## YTHDC1 YTH domain containing 1 in Chlorocebus sabaeus

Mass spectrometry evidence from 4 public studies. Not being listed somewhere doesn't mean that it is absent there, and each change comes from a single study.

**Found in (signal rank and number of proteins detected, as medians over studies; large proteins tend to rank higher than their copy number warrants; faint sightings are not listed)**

Vero E6 cells (Chlorocebus sabaeus with Severe acute respiratory syndrome coronavirus 2)  rank 1600 of 4400 (3 studies, 1600 to 2600)
Vero E6 cells  rank 1900 of 5100 (2 studies, 1800 to 2000)
COS-7 cells  rank 2800 of 7900 (1 study)